== rpsE (Small ribosomal subunit protein uS5), Bacillus subtilis ==

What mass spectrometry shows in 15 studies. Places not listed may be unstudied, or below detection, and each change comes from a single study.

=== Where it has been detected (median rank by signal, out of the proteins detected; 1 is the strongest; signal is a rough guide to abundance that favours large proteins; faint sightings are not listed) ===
* pellicle biofilm [no. 38 of 2500 (1 study)]
* cultured cells [no. 37 of 1600 (9 studies, middle half 17 to 110)]
* spores [no. 110 of 1500 (2 studies, 60 to 160)]
* spores and germinating cells [no. 280 of 1500 (1 study)]

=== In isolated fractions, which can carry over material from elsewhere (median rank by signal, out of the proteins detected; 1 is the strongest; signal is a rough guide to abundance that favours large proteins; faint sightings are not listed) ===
* cultured cells, cytosol [no. 19 of 930 (2 studies, 10 to 28)]
* cultured cells, soluble fraction [no. 38 of 1700 (1 study)]

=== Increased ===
* Bacillus subtilis cultures grown in LB medium at 37 °C; ymcA deletion vs wild type, before heat shock: 2.6x (n=3)

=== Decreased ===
* Bacillus subtilis PY79 wild-type cells; 3% ethanol (60 min) vs untreated: 1.9x (n=3)
* Bacillus subtilis PY79 cells with clean deletion of rsbRA-rsbS and all other stressosome components; 3% ethanol (60 min) vs untreated, in stressosome deletion strain: 2x (n=3)
* Bacillus subtilis PY79 cells with stop codons in rsbRA and rsbS and deletion of other stressosome components; 3% ethanol (60 min) vs untreated, in rsbRA/rsbS stop-codon strain: 1.8x (n=3)
* Bacillus subtilis cultures grown in LB medium at 37 °C; 30 min at 54 °C vs before heat shock, ymcA deletion: 1.5x (n=3)
* Bacillus subtilis cultures grown in LB medium at 37 °C; 60 min at 54 °C vs before heat shock, ymcA deletion: 2x (n=3)
* Bacillus subtilis 168 cells grown in LB; transition phase vs late exponential phase, wild type: 2x (n=4)